# GLYMA_15G042100 (Cupin type-1 domain-containing protein) in Glycine max

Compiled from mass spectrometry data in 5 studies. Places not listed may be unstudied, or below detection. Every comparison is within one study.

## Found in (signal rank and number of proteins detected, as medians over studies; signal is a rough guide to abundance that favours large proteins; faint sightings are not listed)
* miso (microbial community with Glycine max) — #290 of 1200 (1 study)
* tofu — #350 of 1300 (1 study)
* root — #830 of 5500 (1 study)
* leaf — #910 of 4500 (2 studies, 850 to 960)
* tempeh (microbial community with Glycine max) — #540 of 1100 (1 study)
* radicle — #1300 of 3100 (1 study)